== Pseudomonas aeruginosa PA4576 (endopeptidase La) ==

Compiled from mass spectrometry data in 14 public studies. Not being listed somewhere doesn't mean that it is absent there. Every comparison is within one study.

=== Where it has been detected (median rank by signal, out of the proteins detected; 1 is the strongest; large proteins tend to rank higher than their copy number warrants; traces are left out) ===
- cultured cells (Pseudomonas aeruginosa with Pseudomonas phage phiKZ)  no. 410 of 3000 (2 studies, 360 to 450)
- cultured cells (Pseudomonas aeruginosa with Pseudomonas phage WCHPA-P1)  no. 450 of 3400 (1 study)
- cultured cells  no. 620 of 2800 (9 studies, middle half 390 to 760)
- intracellular in epithelial cells (Pseudomonas aeruginosa with Homo sapiens)  no. 1100 of 4200 (1 study)

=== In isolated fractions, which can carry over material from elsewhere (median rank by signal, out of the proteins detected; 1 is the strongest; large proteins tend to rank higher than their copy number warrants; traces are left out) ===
- cultured cells, cell surface  no. 130 of 930 (1 study)
- cultured cells, extracellular vesicles  no. 250 of 1800 (1 study)

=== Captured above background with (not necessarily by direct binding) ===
- 100 µM D3 probe enrichment vs DMSO — streptavidin enrichments of D3 probe-labelled proteins from Pseudomonas aeruginosa PAO1 cells — 2.1-fold (n=4)
- 10 µM D3 probe enrichment vs DMSO — streptavidin enrichments of D3 probe-labelled proteins from Pseudomonas aeruginosa PAO1 cells — 2-fold (n=4)
- DXPS-ABP 1 adduct pull-down vs biotin control — pull-downs from Pseudomonas aeruginosa PAO1 lysate with immobilized DXPS-ABP 1 adducts — 2-fold (n=3, technical repeats)